**Slc1a5 (Neutral amino acid transporter B(0)) in Rattus norvegicus**

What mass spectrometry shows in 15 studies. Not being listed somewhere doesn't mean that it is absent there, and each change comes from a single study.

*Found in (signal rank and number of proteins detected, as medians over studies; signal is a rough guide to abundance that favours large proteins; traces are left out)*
* NR8383 cells: rank 1400 of 6000 (1 study)
* cardiac fibroblasts: rank 1200 of 2800 (1 study)
* blood: rank 880 of 1400 (1 study)
* PC12 cells: rank 1500 of 3600 (1 study)
* cardiomyocytes: rank 1600 of 3000 (1 study)
* cardiomyocyte-neuron co-culture: rank 1600 of 2500 (1 study)
* heart primordium: rank 2800 of 7200 (1 study)
* primitive heart tube: rank 3300 of 7100 (1 study)
* spinal cord: rank 3500 of 7100 (1 study)
* bone marrow mesenchymal stromal cells: rank 3600 of 7300 (1 study)
* R28 cells: rank 2800 of 4200 (1 study)
* submandibular gland: rank 3000 of 4700 (1 study)
* neurointermediate lobe of pituitary: rank 4400 of 6800 (1 study)

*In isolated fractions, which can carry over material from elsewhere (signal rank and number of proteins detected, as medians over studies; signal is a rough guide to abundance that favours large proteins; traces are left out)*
* cortical neurons, cell surface: rank 190 of 830 (1 study)
* L6 myoblasts, membranes: rank 940 of 6200 (1 study)

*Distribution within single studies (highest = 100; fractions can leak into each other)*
* microvascular fragment spheroids 100, angiotumoroids 66, tumor cell spheroids 17

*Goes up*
* angiotumoroids of primary rat breast tumor cells co-cultured with adipose-derived microvascular fragments in low-attachment culture vs spheroids of primary rat breast tumor cells grown in low-attachment culture | angiotumoroid (tumor cells plus microvascular fragments) vs tumor cell spheroid | 4× (n=4)
* neonatal rat ventricular myocytes in culture | Tbx18 transduction vs GFP transduction | 2.3× (n=5)
* rat alveolar macrophage NR8383 cells | iE-DAP (24 h) vs untreated | 1.9× (n=4)

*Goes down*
* membrane-enriched fraction of rat L6 myoblast cell line differentiated into myotubes | 1 day of differentiation vs undifferentiated myoblasts | 1.5× (n=3)
* membrane-enriched fraction of rat L6 myoblast cell line differentiated into myotubes | 3 days of differentiation vs undifferentiated myoblasts | 2.5× (n=3)
* membrane-enriched fraction of rat L6 myoblast cell line differentiated into myotubes | 7-day myotubes vs undifferentiated myoblasts | 3.4× (n=3)

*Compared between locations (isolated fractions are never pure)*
* Rattus norvegicus | cardiac fibroblasts vs cardiomyocytes | 1.6× higher (n=3)